# Homo sapiens RPS28 Small ribosomal subunit protein eS28 (entries 1 to 281 of 1127)

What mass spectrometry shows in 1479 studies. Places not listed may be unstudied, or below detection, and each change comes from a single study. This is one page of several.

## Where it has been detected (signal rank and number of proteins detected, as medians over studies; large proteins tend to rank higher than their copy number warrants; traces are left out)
- melanoma tumor [rank 14 of 2700 (1 study)]
- exocrine pancreas [rank 46 of 5800 (2 studies, 23 to 68)]
- jejunal enteroids [rank 56 of 6700 (1 study)]
- skin organoid epidermis [rank 62 of 7100 (1 study)]
- pluripotent stem cells [rank 56 of 5600 (1 study)]
- hematopoietic stem cells [rank 44 of 3500 (1 study)]
- Flp-In T-REx 293 cells [rank 73 of 8300 (1 study)]
- iPSC-derived midbrain progenitor cells [rank 67 of 6700 (1 study)]
- HEK293 Flp-In cells [rank 80 of 8400 (1 study)]
- duodenum [rank 34 of 1300 (2 studies, 22 to 46)]
- A375R cells [rank 72 of 5600 (1 study)]
- oral squamous cell carcinoma [rank 65 of 4600 (1 study)]
- BLM cells [rank 92 of 7700 (1 study)]
- SK-MEL-147 cells [rank 94 of 8000 (1 study)]
- blastocyst [rank 83 of 5800 (1 study)]
- Purkinje cells [rank 64 of 3400 (1 study)]
- SK-MEL-2 cells [rank 90 of 6600 (1 study)]
- SCC-25 cells [rank 64 of 3300 (1 study)]
- HMEC-1 cells [rank 68 of 3300 (1 study)]
- esophageal epithelium [rank 59 of 2500 (1 study)]
- trophectoderm-like cells [rank 110 of 8600 (1 study)]
- epidermis of skin equivalent [rank 73 of 3700 (1 study)]
- aortic smooth muscle cells [rank 88 of 5300 (1 study)]
- cholangiocytes [rank 110 of 7500 (1 study)]
- OPM-2 cells [rank 120 of 8100 (1 study)]
- mobilized peripheral blood CD34+ cells [rank 120 of 8300 (1 study)]
- colon cancer cells [rank 110 of 6100 (1 study)]
- SK-N-BE(2)-C cells [rank 96 of 4700 (1 study)]
- SNU-387 cells [rank 110 of 6300 (2 studies, 59 to 170)]
- H441 cells [rank 130 of 7600 (3 studies, 88 to 480)]
- Merkel cell carcinoma xenograft tumor (Homo sapiens with Mus musculus) [rank 150 of 11000 (1 study)]
- HSC-6 cells [rank 84 of 3200 (1 study)]
- OCI cells [rank 80 of 2900 (1 study)]
- MD55A3 cells [rank 130 of 7700 (1 study)]
- H1975 cells [rank 84 of 3000 (1 study)]
- lymphoma cell lines [rank 150 of 9100 (1 study)]
- MEG-01 cells [rank 130 of 7300 (2 studies, 120 to 150)]
- KYSE-270 cells [rank 140 of 8300 (1 study)]
- A431 cells [rank 120 of 6200 (4 studies, 74 to 190)]
- LP-1 cells [rank 140 of 8100 (1 study)]
- microglia [rank 140 of 7200 (1 study)]
- LPS141 cells [rank 140 of 6600 (1 study)]
- DU145 cells [rank 130 of 6200 (2 studies, 58 to 210)]
- iPSC-derived cardiomyocyte differentiation culture [rank 110 of 4400 (1 study)]
- olfactory neuroepithelial cells [rank 96 of 2900 (1 study)]
- leukemic stem/progenitor cells [rank 160 of 7800 (1 study)]
- JHOC-5 cells [rank 150 of 6900 (2 studies, 110 to 190)]
- coronary artery endothelial cells [rank 110 of 3900 (4 studies, 87 to 1600)]
- imBMEP-A cells [rank 110 of 3500 (1 study)]
- rectal cancer [rank 120 of 4000 (1 study)]
- AC16 cells [rank 150 of 6500 (2 studies, 54 to 240)]
- HEK293A cells [rank 120 of 4400 (1 study)]
- Huh-7 Lunet cells [rank 98 of 2700 (1 study)]
- liver metastasis [rank 160 of 7000 (1 study)]
- COR-L24 cells [rank 180 of 8500 (1 study)]
- Mast97 cells [rank 180 of 8700 (1 study)]
- Huh7 cells (Homo sapiens with Zika virus) [rank 83 of 1800 (1 study)]
- endothelial colony forming cells [rank 180 of 8300 (1 study)]
- chronic lymphocytic leukemia cells [rank 130 of 4000 (2 studies)]
- PSN1 cells [rank 190 of 8900 (1 study)]
- Flp-In 293 cells [rank 180 of 7700 (1 study)]
- IGROV1 cells [rank 150 of 5200 (1 study)]
- Huh7 cells (Homo sapiens with Poliovirus) [rank 89 of 1800 (1 study)]
- skin dermal-epidermal junction [rank 64 of 920 (1 study)]
- CD8+ CAR-T cells [rank 170 of 6400 (1 study)]
- SU.86.86 cells [rank 190 of 7900 (1 study)]
- HEL cells [rank 160 of 5500 (1 study)]
- iPSC-derived endothelial cells [rank 180 of 6700 (1 study)]
- LX-2 cells [rank 190 of 7300 (2 studies, 160 to 220)]
- KGN cells [rank 140 of 4100 (3 studies, 110 to 730)]
- intestinal organoid monolayers (Homo sapiens with microbial community) [rank 180 of 6300 (1 study)]
- kidney organoids [rank 140 of 3800 (2 studies)]
- colorectal adenoma [rank 170 of 5200 (2 studies, 150 to 180)]
- MAST109 cells [rank 220 of 8700 (1 study)]
- Huh7 cells (Homo sapiens with Dengue virus) [rank 99 of 1800 (1 study)]
- HK-2 cells [rank 160 of 4600 (2 studies, 80 to 240)]
- A2780 cells [rank 190 of 6100 (4 studies, 180 to 240)]
- K562 cells [rank 190 of 5900 (21 studies, middle half 110 to 750)]
- epithelial cells [rank 130 of 2900 (1 study)]
- ES-2 cells [rank 170 of 4800 (1 study)]
- iPSC-derived cardiomyocytes [rank 190 of 6100 (6 studies, 50 to 900)]
- lung adenocarcinoma cells [rank 190 of 5600 (3 studies, 41 to 220)]
- iPSC-derived dopaminergic neurons [rank 230 of 8800 (1 study)]
- LN-229 cells [rank 82 of 1100 (1 study)]
- MM.1S cells [rank 190 of 5600 (8 studies, middle half 110 to 660)]
- KCNR cells [rank 240 of 8700 (1 study)]
- T-REx-293 cells [rank 220 of 7100 (2 studies, 85 to 350)]
- SK-HEP-1 cells [rank 160 of 3600 (1 study)]
- NLF cells [rank 160 of 3600 (1 study)]
- HCC1937 cells [rank 170 of 4100 (1 study)]
- T cells [rank 170 of 3900 (6 studies, 76 to 550)]
- brain endothelial cells [rank 250 of 8500 (1 study)]
- NBL-S cells [rank 170 of 3900 (1 study)]
- H1299 cells [rank 230 of 7300 (3 studies, 130 to 750)]
- MOLM-13 cells [rank 210 of 5800 (3 studies, 170 to 580)]
- LS174T cells [rank 190 of 4700 (2 studies, 61 to 320)]
- MDA-MB-415 cells [rank 180 of 4000 (1 study)]
- NCI-H2030 cells [rank 220 of 5600 (2 studies, 140 to 290)]
- cardiac endothelial cells [rank 260 of 8400 (1 study)]
- LUHMES cells [rank 200 of 4700 (2 studies, 43 to 350)]
- BeWo b30 cells [rank 180 of 4000 (1 study)]
- iPSC-derived astrocytes [rank 240 of 6800 (4 studies, 170 to 1900)]
- teratoma [rank 170 of 3400 (1 study)]
- lung endothelial cells [rank 270 of 8500 (1 study)]
- kidney endothelial cells [rank 280 of 8500 (1 study)]
- prostate cancer organoids [rank 250 of 7100 (1 study)]
- iPSC-derived midbrain dopaminergic neurons [rank 250 of 6800 (2 studies, 220 to 280)]
- NT2 cells [rank 240 of 6100 (2 studies, 37 to 440)]
- SUP-T1 cells [rank 160 of 2700 (2 studies, 65 to 260)]
- stratum corneum [rank 180 of 3500 (1 study)]
- B-ALL cells [rank 130 of 1800 (1 study)]
- HMy2.C1R cells [rank 280 of 7700 (1 study)]
- CaOV3 cells [rank 220 of 5000 (1 study)]
- LN-18 cells [rank 150 of 2300 (1 study)]
- NCI-H23 cells [rank 240 of 5400 (2 studies, 220 to 260)]
- Huh7 xenograft tumor (Homo sapiens with Mus musculus) [rank 210 of 4400 (1 study)]
- chorionic villus [rank 84 of 680 (1 study)]
- NIH:OVCAR-3 cells [rank 230 of 4900 (1 study)]
- HMC3 cells [rank 290 of 8100 (2 studies, 110 to 480)]
- liver endothelial cells [rank 300 of 8400 (1 study)]
- OV81.2 cells [rank 280 of 7200 (1 study)]
- A375 cells [rank 250 of 5600 (16 studies, middle half 170 to 500)]
- SUM159PT cells [rank 250 of 5600 (6 studies, 84 to 3300)]
- OCI-AML3 cells [rank 220 of 4300 (3 studies, 85 to 590)]
- SK-OV-3 cells [rank 210 of 3900 (5 studies, 130 to 700)]
- TT cells [rank 300 of 8100 (1 study)]
- HGEK-16 gingival keratinocytes (Homo sapiens with Aggregatibacter actinomycetemcomitans) [rank 190 of 3300 (1 study)]
- OVCAR-3 cells [rank 290 of 7300 (3 studies, 190 to 440)]
- HEK293 cells [rank 250 of 5500 (51 studies, middle half 120 to 580)]
- brain organoids (Homo sapiens with Oropouche virus) [rank 250 of 5200 (1 study)]
- blood outgrowth endothelial cells [rank 310 of 8300 (1 study)]
- BJ-5ta cells [rank 270 of 6400 (1 study)]
- HT-29 cells [rank 290 of 7100 (6 studies, 67 to 1300)]
- OVSAHO cells [rank 250 of 5000 (1 study)]
- A549-ACE2 cells (Homo sapiens with Severe acute respiratory syndrome-related coronavirus) [rank 270 of 5700 (1 study)]
- A1847 cells [rank 240 of 4400 (1 study)]
- BE(2)-C cells [rank 260 of 5400 (2 studies, 230 to 300)]
- HD-MB03 cells [rank 240 of 4300 (2 studies, 120 to 360)]
- HAP1 cells [rank 300 of 7000 (12 studies, middle half 130 to 1500)]
- articular chondrocytes [rank 310 of 7200 (1 study)]
- AML cells [rank 280 of 6000 (3 studies, 78 to 1600)]
- VL-17A cells [rank 290 of 6100 (1 study)]
- HGEK-16 gingival keratinocytes (Homo sapiens with Aggregatibacter aphrophilus with Aggregatibacter actinomycetemcomitans) [rank 210 of 3300 (1 study)]
- KURAMOCHI cells [rank 260 of 5100 (1 study)]
- head and neck squamous cell carcinoma tumor [rank 360 of 9200 (1 study)]
- pancreatic islets [rank 250 of 4700 (3 studies, 140 to 660)]
- H460 cells [rank 260 of 4800 (2 studies, 66 to 450)]
- lung microvascular endothelial cells [rank 250 of 4600 (1 study)]
- iPSC-derived neurons [rank 310 of 6800 (6 studies, 110 to 1600)]
- C3A cells [rank 220 of 3400 (1 study)]
- dental pulp stem cells [rank 250 of 4400 (1 study)]
- HGEK-16 gingival keratinocytes (Homo sapiens with Aggregatibacter aphrophilus) [rank 220 of 3300 (1 study)]
- EBC-1 cells [rank 270 of 5000 (2 studies, 240 to 300)]
- HGEK-16 gingival keratinocytes [rank 210 of 3100 (1 study)]
- tonsil [rank 230 of 3600 (2 studies, 180 to 290)]
- HUVEC-CS cells [rank 300 of 5900 (1 study)]
- SeAx cells [rank 230 of 3500 (1 study)]
- trigeminal ganglion [rank 190 of 2300 (1 study)]
- OV231 cells [rank 330 of 7200 (1 study)]
- MIA PaCa-2 cells [rank 280 of 5100 (13 studies, middle half 190 to 830)]
- LGG275 astrocytoma cells [rank 300 of 5300 (1 study)]
- menstrual blood-derived mesenchymal stem cells [rank 140 of 1300 (1 study)]
- fibroblasts [rank 330 of 6800 (5 studies, 140 to 3000)]
- AGS cells [rank 300 of 5300 (3 studies, 240 to 400)]
- adipose-derived stem cells [rank 230 of 3100 (1 study)]
- HFE145 cells [rank 200 of 2400 (1 study)]
- HPNE cells [rank 290 of 4900 (1 study)]
- mature scar [rank 160 of 1400 (1 study)]
- SW480 cells [rank 340 of 6500 (7 studies, 180 to 1100)]
- QBI-293 cells [rank 360 of 7000 (1 study)]
- gingival fibroblasts (Homo sapiens with Human alphaherpesvirus 1) [rank 310 of 5200 (1 study)]
- RPMI-8226 cells [rank 300 of 4900 (3 studies, 71 to 830)]
- adrenal gland [rank 340 of 6300 (3 studies, 120 to 700)]
- T47D cells [rank 290 of 4300 (8 studies, middle half 190 to 620)]
- umbilical vein endothelial cells [rank 280 of 4100 (6 studies, 140 to 550)]
- induced pluripotent stem cells [rank 370 of 7000 (20 studies, middle half 220 to 910)]
- cultured cancer cells [rank 400 of 8300 (1 study)]
- MFM223 and MDA-MB-231 cells [rank 370 of 6900 (1 study)]
- NT2-D1 cells [rank 310 of 4800 (1 study)]
- A549 cells (Homo sapiens with Influenza A virus) [rank 370 of 7100 (4 studies, 220 to 2900)]
- brain microvascular endothelial cells [rank 310 of 4900 (5 studies, 210 to 350)]
- SU-DIPGXIII cells [rank 230 of 2600 (1 study)]
- lung alveoli [rank 180 of 1700 (1 study)]
- dermal fibroblasts [rank 330 of 5300 (10 studies, middle half 180 to 640)]
- Ramos cells [rank 300 of 4500 (5 studies, 170 to 1100)]
- skin fibroblasts [rank 300 of 4400 (7 studies, 150 to 680)]
- germinal vesicle oocytes [rank 350 of 6000 (1 study)]
- HepG2 cells [rank 350 of 5800 (21 studies, middle half 120 to 570)]
- monocyte-derived mature dendritic cells [rank 280 of 3900 (1 study)]
- OVCAR-8 cells [rank 360 of 6000 (3 studies, 250 to 3100)]
- intestine [rank 230 of 2400 (2 studies, 160 to 300)]
- liver sinusoidal endothelial cells [rank 390 of 6800 (1 study)]
- IMR-90 cells [rank 410 of 7500 (1 study)]
- MelJuSo cells [rank 340 of 5000 (2 studies, 240 to 440)]
- motor cortex [rank 260 of 3000 (1 study)]
- pancreatic cancer cells [rank 380 of 6300 (3 studies, 160 to 910)]
- esophagus [rank 330 of 4600 (4 studies, 150 to 1400)]
- MV4-11 cells [rank 390 of 6300 (6 studies, 84 to 770)]
- cardiac microtissue [rank 280 of 3300 (1 study)]
- epidermal keratinocytes [rank 270 of 2900 (3 studies, 240 to 1700)]
- myoblasts (Homo sapiens with Zika virus) [rank 280 of 3300 (1 study)]
- LNCaP cells [rank 380 of 6000 (7 studies, 200 to 680)]
- KM12SM cells [rank 410 of 6700 (1 study)]
- hTERT RPE-1 cells [rank 420 of 7100 (3 studies, 230 to 3000)]
- H292 cells [rank 200 of 1700 (1 study)]
- OMM2.5 cells [rank 290 of 3400 (1 study)]
- WM239A cells [rank 420 of 7200 (1 study)]
- Jurkat cells [rank 360 of 5000 (20 studies, middle half 160 to 610)]
- mature monocyte-derived dendritic cells (Homo sapiens with human herpesvirus 2) [rank 310 of 3800 (1 study)]
- prostate cancer cells [rank 430 of 7100 (3 studies, 110 to 590)]
- high-grade glioma [rank 300 of 3500 (2 studies, 110 to 480)]
- ileal surface epithelium [rank 170 of 1100 (1 study)]
- NCI-H1650 cells [rank 300 of 3300 (1 study)]
- BT-474 cells [rank 390 of 5800 (4 studies, 250 to 3900)]
- Panc-1 cells [rank 390 of 5600 (8 studies, middle half 280 to 590)]
- SW620 cells [rank 420 of 6500 (5 studies, 68 to 1100)]
- MCF10A cells [rank 300 of 3400 (11 studies, middle half 210 to 540)]
- UMRC-2 cells [rank 260 of 2400 (1 study)]
- SH-SY5Y cells [rank 440 of 7100 (15 studies, middle half 220 to 560)]
- U-87 MG cells [rank 450 of 7400 (3 studies, 45 to 540)]
- MNT-1 cells [rank 400 of 5800 (2 studies, 130 to 670)]
- HEK293T cells [rank 380 of 5200 (47 studies, middle half 170 to 720)]
- thyroid gland [rank 330 of 4000 (3 studies, 200 to 880)]
- dermal lymphatic endothelial cells [rank 360 of 4600 (1 study)]
- keratinocytes [rank 340 of 4100 (6 studies, 220 to 600)]
- U-937 cells [rank 370 of 4900 (7 studies, 120 to 2600)]
- KM12C cells [rank 440 of 6800 (1 study)]
- CD4+ CAR-T cells [rank 380 of 5100 (1 study)]
- jejunal enterocytes [rank 420 of 6200 (1 study)]
- HCT-15 cells [rank 410 of 5900 (2 studies, 62 to 760)]
- tumor pericytes [rank 400 of 5600 (1 study)]
- HT-1080 cells [rank 380 of 5000 (5 studies, 81 to 640)]
- exocrine pancreas parenchyma [rank 270 of 2500 (1 study)]
- bone marrow mesenchymal stromal cells [rank 380 of 4800 (2 studies, 270 to 480)]
- A549-ACE2 cells (Homo sapiens with Severe acute respiratory syndrome coronavirus 2) [rank 410 of 5700 (3 studies, 260 to 3300)]
- H1944 cells [rank 280 of 2700 (1 study)]
- gingival epithelial cells [rank 190 of 1100 (1 study)]
- medial ganglionic eminence [rank 150 of 760 (1 study)]
- OE19 cells [rank 320 of 3200 (1 study)]
- differentiated neural progenitor cells [rank 430 of 5900 (1 study)]
- Huh7 cells [rank 470 of 6900 (13 studies, middle half 250 to 540)]
- peripheral blood AML blasts [rank 420 of 5500 (1 study)]
- cardiac organoids [rank 410 of 5200 (2 studies, 370 to 450)]
- bone marrow mesenchymal progenitor cells [rank 340 of 3500 (1 study)]
- MDA-MB-231 cells [rank 370 of 4200 (39 studies, middle half 230 to 730)]
- A549-ACE2 cells [rank 430 of 5700 (3 studies, 250 to 3100)]
- SK-BR-3 cells [rank 430 of 5600 (3 studies, 88 to 3600)]
- alveolar type 2 epithelial cells [rank 290 of 2600 (1 study)]
- lateral ganglionic eminence [rank 160 of 770 (1 study)]
- H9 embryonic stem cells [rank 390 of 4600 (1 study)]
- ChiPS4 cells [rank 360 of 3900 (1 study)]
- enteroids [rank 460 of 6300 (1 study)]
- articular cartilage [rank 360 of 3800 (2 studies, 330 to 390)]
- RD cells [rank 510 of 7700 (2 studies, 250 to 780)]
- neuroepithelial stem cells [rank 330 of 3200 (1 study)]
- lentoid bodies [rank 550 of 8700 (1 study)]
- THP-1 cells [rank 400 of 4600 (18 studies, middle half 250 to 760)]
- OCI-AML2 cells [rank 430 of 5200 (2 studies, 220 to 630)]
- SD-1 cells [rank 450 of 5700 (1 study)]
- monocyte-derived mature dendritic cells (Homo sapiens with Human alphaherpesvirus 2) [rank 370 of 3900 (1 study)]
- AMO-1 cells [rank 370 of 3900 (2 studies, 130 to 610)]
- astrocytes [rank 380 of 4000 (3 studies, 89 to 1000)]
- mesenchymal stem cells [rank 410 of 4800 (4 studies, 190 to 720)]
- synovial fibroblasts [rank 380 of 4100 (2 studies, 140 to 620)]
- pheochromocytoma cells [rank 360 of 3600 (1 study)]
- iPSC-derived podocytes [rank 350 of 3400 (1 study)]
- N/TERT keratinocytes [rank 410 of 4700 (1 study)]
- jejunal mucosa [rank 480 of 6400 (1 study)]
- Huh7 cells (Homo sapiens with MERS coronavirus) [rank 500 of 6900 (1 study)]
- pancreas [rank 360 of 3600 (6 studies, 93 to 510)]
- heart [rank 400 of 4200 (3 studies, 360 to 740)]
- H4 cells [rank 440 of 5100 (1 study)]
- cerebellar cortex [rank 170 of 790 (1 study)]
- neural progenitor cells [rank 420 of 4700 (4 studies, 260 to 620)]
- HEL92.1.7 cells [rank 470 of 5800 (1 study)]
- CCRF-CEM cells [rank 370 of 3600 (1 study)]
- RCC4 cells [rank 500 of 6300 (1 study)]
- circulating osteoprogenitor cells [rank 330 of 2900 (1 study)]
- Expi293F cells [rank 370 of 3400 (1 study)]
- CuFi-5 cells [rank 380 of 3700 (1 study)]
- monocytes [rank 370 of 3400 (2 studies, 360 to 380)]